CD630_26610 – Peptidase, M16 family in Clostridioides difficile

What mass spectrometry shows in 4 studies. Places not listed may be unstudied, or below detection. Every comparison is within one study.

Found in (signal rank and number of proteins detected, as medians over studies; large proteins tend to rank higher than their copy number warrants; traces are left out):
- cultured cells  rank 820 of 1600 (3 studies, 620 to 980)
- cultured cells (Clostridioides difficile with Agathobacter rectalis)  rank 940 of 1700 (1 study)

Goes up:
- spores of Clostridioides difficile 630 vs vegetative cells of Clostridioides difficile 630 grown in culture; spores vs vegetative cells: 22x (n=3)